**Bos taurus TRIM2 – Tripartite motif-containing protein 2**

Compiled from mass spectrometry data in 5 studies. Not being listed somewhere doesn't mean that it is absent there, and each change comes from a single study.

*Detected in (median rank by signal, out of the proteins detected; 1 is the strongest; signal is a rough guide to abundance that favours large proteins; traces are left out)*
* arcuate nucleus | rank 420 of 4300 (1 study)
* cerebral cortex | rank 450 of 1200 (1 study)
* anterior pituitary | rank 1800 of 3800 (1 study)
* submandibular gland | rank 2100 of 3100 (1 study)
* testis | rank 2600 of 4400 (1 study)